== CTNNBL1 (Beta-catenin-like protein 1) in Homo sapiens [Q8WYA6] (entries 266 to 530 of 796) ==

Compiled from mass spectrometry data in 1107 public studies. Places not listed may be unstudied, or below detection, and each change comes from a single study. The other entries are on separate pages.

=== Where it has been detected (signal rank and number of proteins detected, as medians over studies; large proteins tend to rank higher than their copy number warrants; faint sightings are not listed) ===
• HK-2 cells (Homo sapiens with Severe acute respiratory syndrome coronavirus 2)  #1400 of 4300 (1 study)
• urothelial tumor cells  #1300 of 3700 (1 study)
• AML cells  #1600 of 5800 (4 studies, 1300 to 2000)
• PEO1 cells  #1700 of 6300 (1 study)
• SK-MEL-239 cells  #1500 of 4700 (1 study)
• peripheral blood mononuclear cells  #1700 of 6100 (4 studies, 1500 to 3600)
• HK-2 cells  #1500 of 4600 (2 studies, 770 to 2100)
• brain  #1600 of 5500 (2 studies, 1400 to 1800)
• PNT1A cells  #1600 of 5300 (1 study)
• OPM-2 cells  #1900 of 8100 (1 study)
• A549 cells (Homo sapiens with Influenza B virus)  #1600 of 5300 (1 study)
• MOLT-16 cells  #1200 of 3400 (1 study)
• GAMG cells  #1800 of 7000 (2 studies, 1700 to 1900)
• HEK293 cells  #1700 of 6000 (45 studies, middle half 1400 to 2000)
• K562 cells  #1700 of 5900 (23 studies, middle half 1100 to 2100)
• placenta barrier model  #1800 of 7000 (1 study)
• KG-1 cells  #1700 of 6000 (1 study)
• pancreatic cancer cells  #1700 of 6300 (3 studies, 1300 to 2700)
• bone marrow stromal stem cells  #1300 of 3700 (1 study)
• PLB-985 cells  #1700 of 5900 (1 study)
• thymus  #1200 of 3100 (1 study)
• SW480 and SW620 cells  #1300 of 3700 (1 study)
• BE(2)-C cells  #1600 of 5400 (2 studies, 1500 to 1700)
• VCaP cells  #1700 of 6300 (2 studies, 1100 to 2300)
• A549 cells (Homo sapiens with Influenza A virus)  #1900 of 7100 (4 studies, 680 to 2400)
• HCC1937 cells  #1400 of 4100 (1 study)
• LUHMES cells  #1500 of 4700 (2 studies)
• PC-3 cells  #1800 of 6400 (9 studies, middle half 1700 to 2100)
• renal proximal tubular epithelial cells  #1900 of 7500 (1 study)
• ARPE-19 cells  #1800 of 6600 (2 studies)
• 1BR3-hTERT cells  #1900 of 7400 (1 study)
• PL-21 cells  #1700 of 5700 (1 study)
• BxPC-3 cells  #1300 of 3300 (3 studies, 1300 to 1500)
• N/TERT keratinocytes  #1500 of 4700 (1 study)
• DAOY cells  #1700 of 5900 (2 studies, 1600 to 1800)
• low-grade serous ovarian carcinoma cell lines  #1700 of 5500 (1 study)
• HFFF-TERT fibroblasts  #1900 of 6900 (2 studies, 1500 to 2200)
• 22Rv1 cells  #1600 of 5100 (9 studies, middle half 1200 to 1700)
• retinal pigment epithelium  #1900 of 7100 (1 study)
• DU145 cells  #1800 of 6200 (2 studies, 1500 to 2100)
• Ewing sarcoma cells  #1900 of 7300 (1 study)
• breast cell lines  #1100 of 2300 (1 study)
• fibroblasts  #1900 of 6800 (5 studies, 1100 to 2500)
• HFFF-TERT fibroblasts (Homo sapiens with Vaccinia virus)  #1900 of 6900 (2 studies, 1600 to 2200)
• colon cancer cells  #1800 of 6100 (1 study)
• WM239A cells  #1900 of 7200 (1 study)
• ML-2 cells  #1700 of 5800 (1 study)
• midbrain organoids  #1800 of 6300 (1 study)
• CD8+ CAR-T cells  #1800 of 6400 (1 study)
• Merkel cell carcinoma xenograft tumor (Homo sapiens with Mus musculus)  #2300 of 11000 (1 study)
• NB1 cells  #2100 of 8300 (2 studies, 1500 to 2600)
• MCF-7 cells  #1700 of 5400 (25 studies, middle half 1400 to 2000)
• iPSC-derived neurons  #1900 of 6800 (6 studies, 1100 to 3900)
• ES-2 cells  #1600 of 4800 (1 study)
• pluripotent stem cell-derived neurons  #1500 of 4100 (1 study)
• OCI-AML2 cells  #1700 of 5200 (2 studies, 1500 to 1800)
• induced hepatocytes  #1800 of 5900 (1 study)
• SK-MEL-28 cells  #1900 of 7000 (2 studies, 1600 to 2200)
• NCI-H292 cells  #1000 of 2000 (1 study)
• Ramos cells  #1500 of 4500 (5 studies, 1300 to 2200)
• HepAD38 cells  #1500 of 4400 (1 study)
• OCI cells  #1200 of 2900 (1 study)
• U-87 MG cells  #1700 of 5200 (4 studies, 1400 to 2100)
• OKF6/TERT1 cells  #1500 of 4100 (1 study)
• pelvis  #1700 of 5400 (1 study)
• LNCaP cells  #1800 of 6300 (5 studies, 1600 to 2600)
• WPMY-1 cells  #1300 of 3100 (1 study)
• MFM223 and MDA-MB-231 cells  #1900 of 6900 (1 study)
• DKFZ-BT40 cells  #1700 of 5600 (1 study)
• regulatory T cells  #1300 of 3100 (1 study)
• OE33 cells  #1600 of 4600 (2 studies)
• VM-Cub-1 cells  #1100 of 2400 (1 study)
• MDA-MB-231 cells  #1600 of 4800 (32 studies, middle half 1400 to 1900)
• AsPC-1 cells  #1500 of 4000 (3 studies, 1400 to 1700)
• MV4-11 cells  #1900 of 6300 (6 studies, 1300 to 2300)
• HL-60 cells  #1700 of 5400 (5 studies, 1000 to 2500)
• coronary artery endothelial cells  #1600 of 4800 (2 studies, 1200 to 2000)
• esophagus  #1800 of 5900 (2 studies, 1400 to 2200)
• ABC-1 cells  #1400 of 3300 (1 study)
• Hs 578T cells  #1800 of 5600 (2 studies, 1300 to 2200)
• RD cells (Homo sapiens with Enterovirus A71)  #1200 of 2600 (1 study)
• EOL-1 cells  #1800 of 5900 (1 study)
• 2102Ep cells  #1300 of 3200 (1 study)
• U937 cells  #1700 of 5400 (6 studies, 1000 to 2100)
• RPMI-8226 cells  #1900 of 6200 (2 studies, 1300 to 2400)
• 143B cells  #1600 of 4500 (1 study)
• naive pluripotent stem cells  #1600 of 4300 (1 study)
• patient-derived glioblastoma cells  #1500 of 4100 (1 study)
• A549-hACE2 cells  #2000 of 6700 (1 study)
• liver sinusoidal endothelial cells  #2000 of 6800 (1 study)
• SK-N-BE(2)-C cells  #1600 of 4700 (1 study)
• KG-1a cells  #1800 of 6000 (1 study)
• endothelial cells  #1600 of 4300 (1 study)
• MO3.13 cells  #1200 of 2400 (2 studies)
• HT-1080 cells  #1700 of 5000 (5 studies, 1400 to 2300)
• A549-hACE2 cells (Homo sapiens with Severe acute respiratory syndrome coronavirus 2)  #2000 of 6700 (1 study)
• NCI-H1975 cells  #1800 of 5500 (2 studies, 1600 to 2000)
• umbilical vein endothelial cells  #1800 of 5600 (4 studies, 1300 to 2100)
• pancreatic duct-like organoids  #1700 of 5200 (2 studies, 1700 to 1800)
• pancreatic β-like cell spheroids  #1200 of 2400 (1 study)
• trophoblast stem cells  #1700 of 5200 (2 studies, 1600 to 1900)
• 1411H cells  #1100 of 2100 (1 study)
• HEK293T cells (Homo sapiens with Severe acute respiratory syndrome coronavirus 2)  #1800 of 5200 (1 study)
• MM.1S cells  #1800 of 5600 (8 studies, middle half 1300 to 2100)
• pancreatic cancer cell lines  #1400 of 3500 (1 study)
• astrocytes  #1700 of 4800 (2 studies, 1500 to 1900)
• MCF7 and T47D cells  #2100 of 7400 (1 study)
• SU-DIPGXIII cells  #1200 of 2600 (1 study)
• iPSC-derived midbrain progenitor cells  #2000 of 6700 (1 study)
• neuroblastoma cells  #1500 of 3800 (1 study)
• HCT116 cells  #1800 of 5400 (32 studies, middle half 1400 to 2200)
• HPAF-II cells  #1500 of 3800 (2 studies, 1300 to 1700)
• THP-1 cells  #1700 of 5000 (16 studies, middle half 1300 to 1900)
• iPSC-derived cardiomyocyte differentiation culture  #1600 of 4400 (1 study)
• OCI-AML5 cells  #1900 of 5900 (1 study)
• pancreatic neuroendocrine neoplasm  #2100 of 7000 (1 study)
• SD-1 cells  #1900 of 5700 (1 study)
• ReN-derived astrocytes  #1200 of 2300 (1 study)
• oral squamous cell carcinoma  #1700 of 4600 (1 study)
• JHOC-5 cells  #2100 of 6900 (2 studies, 1400 to 2700)
• SK-BR-3 cells  #1900 of 5600 (3 studies, 980 to 2500)
• hCMEC/D3 cells  #1800 of 5500 (2 studies, 1400 to 2300)
• glioblastoma stem cells  #1400 of 2900 (2 studies, 970 to 1700)
• Mono-Mac-6 cells  #1900 of 6000 (1 study)
• SK-N-BE(2) cells  #2000 of 6600 (2 studies, 1500 to 2500)
• bone marrow leukemic blasts  #1200 of 2200 (1 study)
• HFFF2 cells  #2000 of 6700 (1 study)
• THP-1 macrophages  #1800 of 4800 (8 studies, middle half 1500 to 1900)
• 92-1 cells  #1400 of 2900 (1 study)
• MDA-MB-468 cells  #1900 of 5600 (5 studies, 1300 to 2400)
• Capan-2 cells  #1500 of 3700 (2 studies, 1400 to 1700)
• H9 embryonic stem cells  #1700 of 4600 (1 study)
• A431/CCKBR cells  #1500 of 3500 (1 study)
• iPSC-derived cortical neurons  #1900 of 5500 (2 studies, 1600 to 2200)
• iPS cells  #1500 of 3400 (5 studies, 1100 to 1800)
• conventional CD4+ T cells  #1400 of 3000 (1 study)
• gastric tumor tissue immune cells  #1000 of 1600 (1 study)
• BJ-5ta cells  #2000 of 6400 (1 study)
• mesangial cells  #2100 of 6800 (1 study)
• DLD-1 cells  #1600 of 3800 (9 studies, middle half 1400 to 1900)
• skin-derived mast cells  #1600 of 4100 (1 study)
• bladder cancer cell lines  #1800 of 4900 (1 study)
• enteroids  #2100 of 6300 (1 study)
• ACH-3P cells  #1300 of 2600 (1 study)
• HFFF-TERT fibroblasts (Homo sapiens with human cytomegalovirus)  #2000 of 5800 (1 study)
• TIG-3 cells  #2100 of 6700 (1 study)
• ERα-CALUX cells  #1800 of 4700 (1 study)
• VL-17A cells  #2000 of 6100 (1 study)
• brain organoids (Homo sapiens with Oropouche virus)  #1900 of 5200 (1 study)
• SIG-M5 cells  #2000 of 5800 (1 study)
• HBLAK cells  #1300 of 2400 (1 study)
• SK-N-SH cells  #1500 of 3300 (1 study)
• foreskin fibroblasts  #2200 of 7200 (1 study)
• BT40 cells  #1800 of 4600 (1 study)
• iPSC-derived cardiomyocytes  #2000 of 6000 (7 studies, 900 to 3000)
• MDA-MB-435 cells  #1200 of 2000 (1 study)
• HSMM-C3 cells  #1700 of 4100 (1 study)
• HD-MB03 cells  #1800 of 4300 (2 studies, 1300 to 2300)
• NIH:OVCAR-3 cells  #1900 of 4900 (1 study)
• SKM-1 cells  #2100 of 6000 (1 study)
• NCI-H1650 cells  #1600 of 3300 (1 study)
• SK-N-SH cells (Homo sapiens with West Nile virus)  #1500 of 3200 (1 study)
• CD4+ CAR-T cells  #1900 of 5100 (1 study)
• HBEC3-KT cells  #1800 of 4600 (1 study)
• CuFi-5 cells  #1600 of 3700 (1 study)
• teratoma  #1600 of 3400 (1 study)
• A-498 cells  #2000 of 5300 (2 studies, 1900 to 2000)
• MM6 cells  #2100 of 5900 (1 study)
• NCI-H2030 cells  #2000 of 5600 (2 studies, 1800 to 2300)
• hematopoietic stem cells  #1600 of 3500 (1 study)
• HFF-1 cells  #2300 of 7200 (2 studies, 1800 to 2800)
• MOLM-13 cells  #1900 of 4800 (4 studies, 1500 to 2400)
• OMM2.5 cells  #1600 of 3400 (1 study)
• 3D bone model  #1600 of 3300 (1 study)
• cardiac microtissue  #1600 of 3300 (1 study)
• cardiac organoids  #2000 of 5200 (2 studies, 1700 to 2300)
• NT2-D1 cells  #1900 of 4800 (1 study)
• kidney organoids  #1700 of 3800 (2 studies, 1600 to 1800)
• cholangiocytes  #2400 of 7500 (1 study)
• RH36 cells  #1800 of 4300 (1 study)
• T cells  #1700 of 3900 (6 studies, 1500 to 2200)
• cultured breast cell line  #2300 of 6900 (1 study)
• ECRF24 cells  #1600 of 3300 (1 study)
• CD3+ T cells  #1600 of 3100 (1 study)
• CHME3 cells  #1700 of 3800 (1 study)
• DKFZ-BT66 cells  #2100 of 5700 (1 study)
• HMEC-1 cells  #1600 of 3300 (1 study)
• AML blasts  #2100 of 5800 (2 studies, 1200 to 3100)
• pancreas  #2200 of 6200 (3 studies, 2000 to 3000)
• vertebra  #2100 of 5700 (1 study)
• SK-N-SH cells (Homo sapiens with Japanese encephalitis virus)  #1600 of 3200 (1 study)
• AC16 cells (Homo sapiens with Severe acute respiratory syndrome coronavirus 2)  #1900 of 4400 (1 study)
• melanoma  #2400 of 7300 (3 studies, 1400 to 2800)
• hTERT RPE-1 cells  #2400 of 7100 (3 studies, 1500 to 2500)
• breast  #2300 of 6600 (2 studies, 2100 to 2500)
• iPSC-derived astrocytes  #2300 of 6800 (4 studies, 1800 to 4100)
• H460 cells  #2000 of 4800 (2 studies, 1800 to 2100)
• OCI-AML3 cells  #1900 of 4300 (3 studies, 1400 to 2100)
• A549 cells (Homo sapiens with Severe acute respiratory syndrome coronavirus 2)  #1800 of 4100 (4 studies, 1400 to 1900)
• activated CD4+ T cells  #1700 of 3400 (1 study)
• kidney cortex  #2300 of 6200 (1 study)
• limbal epithelial stem cells  #1800 of 4100 (1 study)
• Caki-2 cells  #1600 of 3300 (1 study)
• SaOS-2 cells  #2100 of 5400 (2 studies, 1500 to 2800)
• IGROV1 cells  #2100 of 5200 (1 study)
• stem cell-derived cerebral organoids  #2200 of 5600 (1 study)
• RS4;11 cells  #2200 of 5800 (1 study)
• breast tumor  #2000 of 4600 (5 studies, 1500 to 3200)
• keratinocytes  #1900 of 4200 (4 studies, 1500 to 2200)
• LN-18 cells  #1400 of 2300 (1 study)
• colon organoids  #2500 of 7500 (1 study)
• U251 cells  #2200 of 5400 (3 studies, 2000 to 2400)
• epidermis of skin equivalent  #1800 of 3700 (1 study)
• monocytes  #1600 of 3000 (3 studies, 1100 to 1800)
• osteoblasts  #2500 of 7100 (1 study)
• bone marrow mesenchymal stem cells  #2200 of 5500 (2 studies, 2000 to 2400)
• skin organoid epidermis  #2500 of 7100 (1 study)
• THP-1 cells (Homo sapiens with Semliki Forest virus)  #2100 of 4900 (1 study)
• MUTZ-3 cells  #1900 of 4200 (1 study)
• THP-1 cells (Homo sapiens with Mycobacterium marinum)  #1600 of 3100 (1 study)
• pancreatic stellate cells  #1900 of 4200 (1 study)
• SK-HEP-1 cells  #1800 of 3600 (1 study)
• RT-112 cells  #1500 of 2600 (1 study)
• BeWo b30 cells  #1900 of 4000 (1 study)
• soleus muscle  #2300 of 5800 (1 study)
• Caki-1 cells  #1700 of 3400 (1 study)
• chronic lymphocytic leukemia cells  #1900 of 3800 (3 studies, 1400 to 2000)
• NCI-H838 cells  #1700 of 3100 (1 study)
• imBMEP-A cells  #1800 of 3500 (1 study)
• adipose tissue mast cells  #1600 of 3000 (1 study)
• induced regulatory T cells  #1800 of 3500 (1 study)
• brainstem organoids  #1700 of 3000 (1 study)
• intestinal organoid monolayers (Homo sapiens with microbial community)  #2400 of 6300 (1 study)
• SK-N-SH cells (Homo sapiens with Severe acute respiratory syndrome coronavirus 2)  #2100 of 4600 (1 study)
• C3A cells  #1800 of 3400 (1 study)
• ovarian tumor  #2600 of 7300 (3 studies, 2500 to 3000)
• CHP-212 cells  #1300 of 1900 (1 study)
• iPSC-derived macrophages  #2200 of 5300 (3 studies, 1500 to 2600)
• epidermis  #1600 of 2600 (1 study)
• WM-266-4 cells  #1500 of 2500 (1 study)
• right atrial appendage  #1900 of 3900 (1 study)
• brain microvascular endothelial cells  #2100 of 4900 (5 studies, 1900 to 2500)
• lung adenocarcinoma cells  #2600 of 7100 (2 studies, 2000 to 3200)
• SQ20B cells  #1700 of 3200 (1 study)
• colorectal tumor  #2400 of 6100 (3 studies, 2300 to 2700)
• monocyte-derived macrophages  #2300 of 5800 (5 studies, 2000 to 3400)
• low-density neutrophils  #1800 of 3200 (1 study)
• iPSC-derived podocytes  #1800 of 3400 (1 study)
• HFF-1 cells (Homo sapiens with Human betaherpesvirus 5)  #2200 of 5100 (1 study)
• SK-MEL-2 cells  #2500 of 6600 (1 study)
• liver metastasis  #2600 of 7000 (1 study)
• Patu-T cells  #1600 of 2800 (1 study)
• SW48 cells  #1800 of 3400 (1 study)
• skin  #2100 of 4700 (5 studies, 1300 to 3400)
• LPS141 cells  #2600 of 6600 (1 study)
• lung tumor  #2400 of 5700 (4 studies, 2000 to 4000)
• HPDE cells  #1600 of 2500 (1 study)
• dermal lymphatic endothelial cells  #2100 of 4600 (1 study)
• Huh-7 Lunet cells  #1600 of 2700 (1 study)
• RPE1 cells  #2300 of 5100 (2 studies, 2000 to 2500)
• SUIT-2 cells  #1600 of 2500 (1 study)
• monocytes (Homo sapiens with Zika virus)  #1700 of 2800 (1 study)
• KGN cells  #2000 of 4100 (3 studies, 1500 to 2200)
• pleura  #2400 of 5500 (1 study)
• primary hepatocytes  #2300 of 5400 (2 studies, 2300 to 2400)